Helicobacter pylori trxA – Thioredoxin

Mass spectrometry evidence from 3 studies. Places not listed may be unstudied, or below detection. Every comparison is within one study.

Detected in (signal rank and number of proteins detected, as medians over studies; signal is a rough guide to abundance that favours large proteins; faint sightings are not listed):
- cultured cells | rank 9 of 1100 (3 studies, 8 to 20)

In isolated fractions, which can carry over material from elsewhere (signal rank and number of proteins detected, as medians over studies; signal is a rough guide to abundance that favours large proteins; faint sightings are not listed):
- cultured cells, shaving supernatant | rank 20 of 800 (1 study)

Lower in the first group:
- shaving supernatant of live Helicobacter pylori strain J99 cells | trypsin shaving vs no trypsin, 10 min, unfixed cells | 1.5× (n=4)
- shaving supernatant of live Helicobacter pylori strain J99 cells | trypsin shaving vs no trypsin, 20 min, unfixed cells | 1.5× (n=4)
- shaving supernatant of live Helicobacter pylori strain J99 cells | trypsin shaving vs no trypsin, 30 min, unfixed cells | 2× (n=4)